VAMP1 (Vesicle-associated membrane protein 1), Bos taurus [Q0V7N0]

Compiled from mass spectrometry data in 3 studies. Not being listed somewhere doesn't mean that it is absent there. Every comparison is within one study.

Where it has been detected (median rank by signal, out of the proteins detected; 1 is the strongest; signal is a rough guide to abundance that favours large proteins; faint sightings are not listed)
- cerebral cortex — no. 700 of 1200 (1 study)
- arcuate nucleus — no. 2300 of 4300 (1 study)

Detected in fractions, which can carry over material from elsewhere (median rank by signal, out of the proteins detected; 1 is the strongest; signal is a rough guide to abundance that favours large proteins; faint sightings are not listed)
- seminal plasma, extracellular vesicles — no. 430 of 1800 (1 study)